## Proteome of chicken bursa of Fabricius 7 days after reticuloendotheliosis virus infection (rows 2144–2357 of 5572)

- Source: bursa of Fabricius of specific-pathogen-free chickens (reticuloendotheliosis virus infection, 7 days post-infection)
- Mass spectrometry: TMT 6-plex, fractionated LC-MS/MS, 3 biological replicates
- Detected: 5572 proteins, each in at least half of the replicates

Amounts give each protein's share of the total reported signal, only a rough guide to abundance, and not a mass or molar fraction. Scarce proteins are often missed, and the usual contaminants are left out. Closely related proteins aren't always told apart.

2144. GNL2 Nucleolar GTP-binding protein 2: 0.012%
2145. OAT Ornithine aminotransferase(predicted): 0.012%
2146. THOC5 THO complex subunit 5 homolog: 0.012%
2147. SSU72 RNA polymerase II subunit A C-terminal domain phosphatase SSU72: 0.012%
2148. DCAF7 WD_REPEATS_REGION domain-containing protein: 0.012%
2149. ZNF830 Zinc finger protein 830: 0.012%
2150. UBQLN1 Ubiquilin 1: 0.012%
2151. EEFSEC Eukaryotic elongation factor, selenocysteine-tRNA specific: 0.012%
2152. APP A4_EXTRA domain-containing protein: 0.012%
2153. IFI30 IFI30 lysosomal thiol reductase: 0.012%
2154. CELF1 CUGBP Elav-like family member 1: 0.012%
2155. PRPF38A Pre-mRNA-splicing factor 38A: 0.012%
2156. LOC424401 Phosphohistidine phosphatase(predicted): 0.012%
2157. VPS18 Pep3_Vps18 domain-containing protein: 0.012%
2158. AAMP WD_REPEATS_REGION domain-containing protein: 0.012%
2159. IGF2BP2 Insulin like growth factor 2 mRNA binding protein 2: 0.012%
2160. PUM2 PUM-HD domain-containing protein: 0.012%
2161. RHEB Ras homolog, mTORC1 binding: 0.012%
2162. HTT Huntingtin: 0.012%
2163. CSNK2B Casein kinase II subunit beta: 0.012%
2164. CCDC88B Coiled-coil domain containing 88C: 0.012%
2165. PRIM1 DNA primase: 0.012%
2166. BOD1L1 Biorientation of chromosomes in cell division 1 like 1(predicted): 0.012%
2167. LIMS1 LIM domain-containing protein: 0.012%
2168. TDRD3 Tudor domain-containing protein 3: 0.012%
2169. ELL Elongation factor for RNA polymerase II(predicted): 0.012%
2170. MCCC1 Methylcrotonoyl-CoA carboxylase 1(predicted): 0.012%
2171. MMP2 72 kDa type IV collagenase: 0.012%
2172. XRCC6 X-ray repair cross-complementing protein 5: 0.012%
2173. RUNX1 Runt-related transcription factor: 0.012%
2174. ADSSL1 Adenylosuccinate synthetase isozyme 1: 0.012%
2175. NR3C1 Glucocorticoid receptor(predicted): 0.012%
2176. RAB10 Ras-related protein Rab-10: 0.012%
2177. POF1B POF1B actin binding protein: 0.012%
2178. DGKA Diacylglycerol kinase: 0.012%
2179. PLEKHO2 PH domain-containing protein: 0.012%
2180. AHSG Alpha 2-HS glycoprotein: 0.012%
2181. RAB14 Ras-related protein Rab-14: 0.012%
2182. PPP2R5C Serine/threonine protein phosphatase 2A regulatory subunit: 0.012%
2183. CTBS Chitobiase: 0.012%
2184. ANAPC1 Anaphase promoting complex subunit 1: 0.012%
2185. MRPS9 Mitochondrial ribosomal protein S9(predicted): 0.011%
2186. RPA3 Replication protein A3: 0.011%
2187. NCBP2 Nuclear cap-binding protein subunit 2: 0.011%
2188. IMPAD1 Inositol monophosphatase domain containing 1: 0.011%
2189. YAP1 Transcriptional coactivator YAP1: 0.011%
2190. TGOLN2 HMG box domain-containing protein(predicted): 0.011%
2191. NFIA Nuclear factor 1 A-type: 0.011%
2192. GSTM2 Glutathione S-transferase 2: 0.011%
2193. RPL10 Large ribosomal subunit protein uL16: 0.011%
2194. RTN4 Reticulon: 0.011%
2195. MAX Protein max: 0.011%
2196. BLB2 MHC class II beta chain 2: 0.011%
2197. HAUS6 HAUS6_N domain-containing protein: 0.011%
2198. LOC107049542 S-adenosylmethionine synthase(predicted): 0.011%
2199. RPL27A Ribosomal_L18e/L15P domain-containing protein: 0.011%
2200. A0A1D5NV31 RRM domain-containing protein: 0.011%
2201. FOXK2 Forkhead box K2: 0.011%
2202. MARCKSL1 MARCKS like 1(predicted): 0.011%
2203. ATP11C Phospholipid-transporting ATPase: 0.011%
2204. EIF2B4 Eukaryotic translation initiation factor 2B subunit delta: 0.011%
2205. BZW1 eIF5-mimic protein 2: 0.011%
2206. RCN2 Reticulocalbin 2(predicted): 0.011%
2207. SPATS2 Spermatogenesis associated serine rich 2: 0.011%
2208. VPS11 Vacuolar protein sorting-associated protein 11 homolog: 0.011%
2209. WDR12 Ribosome biogenesis protein WDR12: 0.011%
2210. VRK3 Protein kinase domain-containing protein: 0.011%
2211. OSBPL11 Oxysterol-binding protein: 0.011%
2212. FUCA2 Alpha-L-fucosidase: 0.011%
2213. EXOSC8 Exosome component 8: 0.011%
2214. UNK Unk zinc finger: 0.011%
2215. SERF2 4F5 domain-containing protein: 0.011%
2216. BUD13 BUD13 homolog: 0.011%
2217. NUDT1 Nudix hydrolase domain-containing protein: 0.011%
2218. CFH Complement factor H (Fragment)(predicted): 0.011%
2219. UBFD1 Ubiquitin family domain containing 1: 0.011%
2220. ANAPC7 Anaphase promoting complex subunit 7: 0.011%
2221. ALDH3B2 Aldehyde dehydrogenase: 0.011%
2222. A0A3Q2TT45 Adaptin_N domain-containing protein (Fragment)(predicted): 0.011%
2223. CSTF1 Cleavage stimulation factor subunit 1: 0.011%
2224. RTCA RNA 3-terminal phosphate cyclase: 0.011%
2225. CTBP1 C-terminal binding protein 1(predicted): 0.011%
2226. CTH Cystathionine gamma-lyase: 0.011%
2227. EXOSC9 Polymyositis/scleroderma autoantigen 1: 0.011%
2228. QRICH1 DUF3504 domain-containing protein: 0.011%
2229. SNTB1 Beta-1-syntrophin(predicted): 0.011%
2230. MRE11 Double-strand break repair protein MRE11: 0.011%
2231. CYBB FAD-binding FR-type domain-containing protein: 0.011%
2232. P02259 Histone H5: 0.011%
2233. GVINP1 VLIG-type G domain-containing protein: 0.011%
2234. S100A6 Protein S100-A6: 0.011%
2235. SDCBP Syndecan binding protein(predicted): 0.011%
2236. TPP1 Tripeptidyl peptidase 1: 0.011%
2237. EHBP1 EH domain binding protein 1: 0.011%
2238. E1BSG1 Bromodomain and WD repeat domain containing 1: 0.011%
2239. LMOD1 Leiomodin 1: 0.011%
2240. RAP1GDS1 Rap1 GTPase-GDP dissociation stimulator 1(predicted): 0.011%
2241. EIF2B3 NTP_transferase domain-containing protein: 0.011%
2242. TINAGL1 Tubulointerstitial nephritis antigen like 1: 0.011%
2243. EXOSC1 Exosome component 1: 0.011%
2244. TAF2 Transcription initiation factor TFIID subunit 2: 0.011%
2245. VCPIP1 OTU domain-containing protein: 0.011%
2246. A0A3Q2U0J4 Chromodomain-helicase-DNA-binding protein 4 isoform A(predicted): 0.011%
2247. ARPC4 Actin-related protein 2/3 complex subunit 4: 0.011%
2248. NUP54 Nucleoporin 54: 0.011%
2249. HNRNPLL Heterogeneous nuclear ribonucleoprotein L-like(predicted): 0.011%
2250. ITGA2 Integrin subunit alpha 2: 0.011%
2251. LOC107051197 Brix domain-containing protein: 0.011%
2252. DOK2 Docking protein 2: 0.011%
2253. ERCC6L ERCC excision repair 6 like, spindle assembly checkpoint helicase: 0.011%
2254. PARG Poly(ADP-ribose) glycohydrolase: 0.011%
2255. GNE Epimerase_2 domain-containing protein: 0.011%
2256. PPP4R1 Protein phosphatase 4 regulatory subunit 1: 0.011%
2257. A0A3Q2U7Q1 Uncharacterized protein: 0.011%, detected in 2 of 3
2258. PNISR PNN interacting serine and arginine rich protein(predicted): 0.011%
2259. CYB5A Cytochrome b5: 0.011%
2260. EPN3 Epsin 3: 0.011%
2261. RBMS2 RNA binding motif single stranded interacting protein 2: 0.011%
2262. MGLL Hydrolase_4 domain-containing protein: 0.011%
2263. TPM4 Tropomyosin 4: 0.011%
2264. SLC27A4 Solute carrier family 27 member 4: 0.011%
2265. LSG1 Large subunit GTPase 1 homolog: 0.011%
2266. TTLL12 Tubulin tyrosine ligase like 12(predicted): 0.011%
2267. GTF2H1 General transcription factor IIH subunit 1(predicted): 0.011%
2268. CENPE Centromere protein E: 0.011%
2269. SH3BP1 Sh3 domain-binding protein 1(predicted): 0.011%
2270. IGFBP7 Insulin like growth factor binding protein 7: 0.011%
2271. CREB1 cAMP response element-binding protein: 0.011%
2272. DENR Density-regulated protein: 0.011%
2273. MAGOH Protein mago nashi homolog: 0.011%
2274. FKBP8 Peptidylprolyl isomerase: 0.011%
2275. FNBP1L Formin binding protein 1 like: 0.011%
2276. EIF5A1 Eukaryotic translation initiation factor 5A-1: 0.011%
2277. chOBF-1 Oct binding factor 1: 0.011%
2278. mesd LRP chaperone MESD: 0.011%
2279. DDT D-dopachrome decarboxylase: 0.011%
2280. CISD2 CDGSH iron sulfur domain 2: 0.011%
2281. SLC25A22 Solute carrier family 25 member 22(predicted): 0.011%
2282. ACAT2 Acetyl-CoA acetyltransferase 2(predicted): 0.011%
2283. LOC107057310 NDRG family member 3: 0.011%
2284. LOC101749138 Zinc finger protein 271-like(predicted): 0.011%
2285. RAB8B RAB8B, member RAS oncogene family: 0.011%
2286. TTC37 Tetratricopeptide repeat domain 37: 0.011%
2287. ZWILCH Zwilch kinetochore protein: 0.011%
2288. FARP1 FERM, ARHGEF and pleckstrin domain-containing protein 1: 0.011%
2289. PLEKHA5 Pleckstrin homology domain containing A5: 0.011%
2290. BCR BCR activator of RhoGEF and GTPase: 0.011%
2291. MGA MAX dimerization protein MGA: 0.011%
2292. GTF2E2 Transcription initiation factor IIE subunit beta: 0.011%
2293. C13H5orf24 Chromosome 5 open reading frame 24: 0.011%
2294. OASL 2,5-oligo adenylate synthetase B(predicted): 0.011%
2295. VPS26B VPS26, retromer complex component B: 0.011%
2296. A0A3Q2TYZ2 RanBP2-type domain-containing protein(predicted): 0.011%, detected in 2 of 3
2297. PGGT1B Protein geranylgeranyltransferase type I subunit beta: 0.011%
2298. NECAP2 DUF1681 domain-containing protein: 0.011%
2299. SPATS2L SPATS2-like(predicted): 0.011%
2300. NCF2 Neutrophil cytosolic factor 2: 0.011%
2301. FYTTD1 UAP56-interacting factor: 0.011%
2302. LOC425049 Tubulin alpha chain: 0.011%, detected in 2 of 3
2303. TRA2B Transformer-2 beta: 0.011%
2304. ME1 Malic enzyme: 0.011%
2305. TCF20 Transcription factor 20: 0.011%
2306. PPIP5K2 Inositol hexakisphosphate and diphosphoinositol-pentakisphosphate kinase: 0.011%
2307. HCFC2 Host cell factor C2: 0.011%
2308. FDPS Farnesyl pyrophosphate synthase: 0.011%
2309. SYNGAP1 RAS protein activator like 2: 0.011%
2310. LSM6 Sm domain-containing protein: 0.011%
2311. GSTO2 Glutathione S-transferase omega 1(predicted): 0.011%
2312. NIFK Nucleolar protein interacting with the FHA domain of MKI67: 0.011%
2313. PCMT1 Protein-L-isoaspartate(D-aspartate) O-methyltransferase: 0.011%
2314. PIK3R2 Phosphatidylinositol 3-kinase regulatory subunit beta (Fragment)(predicted): 0.011%
2315. CLEC3B Tetranectin: 0.011%
2316. OSBP2 Oxysterol-binding protein: 0.01%
2317. HLCS Holocarboxylase synthetase: 0.01%
2318. K-CAM B-cadherin: 0.01%
2319. RSU1 Ras suppressor protein 1(predicted): 0.01%
2320. ITSN1 Intersectin 1: 0.01%
2321. LOC425607 Collagen beta(1-O)galactosyltransferase 1: 0.01%
2322. GPD2 Glycerol-3-phosphate dehydrogenase: 0.01%
2323. POLR2E RNA polymerase II subunit E: 0.01%
2324. NSA2 NSA2 ribosome biogenesis factor(predicted): 0.01%
2325. LOC100857197 Putative LOC102087742(predicted): 0.01%
2326. MIER1 Mesoderm induction early response protein 1: 0.01%
2327. DOCK1 Dedicator of cytokinesis 1: 0.01%
2328. RIOK3 Serine/threonine-protein kinase RIO3: 0.01%
2329. DHRS4 Dehydrogenase/reductase SDR family member 4(predicted): 0.01%
2330. POLL DNA polymerase lambda: 0.01%
2331. ESCO1 Establishment of sister chromatid cohesion N-acetyltransferase 1: 0.01%
2332. CWC22 Pre-mRNA-splicing factor CWC22 homolog: 0.01%
2333. ACSL1 AMP-binding domain-containing protein: 0.01%
2334. PRMT3 Protein arginine methyltransferase 3(predicted): 0.01%
2335. LEO1 LEO1 homolog, Paf1/RNA polymerase II complex component(predicted): 0.01%
2336. AAK1 AP2 associated kinase 1: 0.01%
2337. GBE1 1,4-alpha-glucan branching enzyme 1: 0.01%
2338. TRABD TraB domain containing(predicted): 0.01%
2339. C19orf70 MICOS complex subunit MIC13: 0.01%
2340. POLR1A DNA-directed RNA polymerase subunit: 0.01%
2341. PAIP1 MIF4G domain-containing protein: 0.01%
2342. ASL2/ASL1 Argininosuccinate lyase: 0.01%
2343. ENDOD1 Endonuclease domain containing 1: 0.01%
2344. INTS13 Integrator complex subunit 13: 0.01%
2345. ACSL3 Acyl-CoA synthetase long chain family member 3: 0.01%
2346. k123 K123 protein: 0.01%
2347. TPPNR1L Signal-regulatory protein(predicted): 0.01%
2348. TGFBR2 TGF-beta receptor type-2: 0.01%
2349. RAF1 RAF proto-oncogene serine/threonine-protein kinase: 0.01%
2350. RP2 Protein XRP2: 0.01%
2351. TUBB2A Tubulin beta-1 chain: 0.01%
2352. A0A3Q3AFR2 CgABP260(predicted): 0.01%
2353. CYFIP1 Cytoplasmic FMR1-interacting protein: 0.01%
2354. GALK1 Galactokinase 1: 0.01%
2355. ERC1 ELKS/RAB6-interacting/CAST family member 1: 0.01%
2356. SCARA5 Scavenger receptor class A member 5: 0.01%
2357. CDH5 Cadherin-5: 0.01%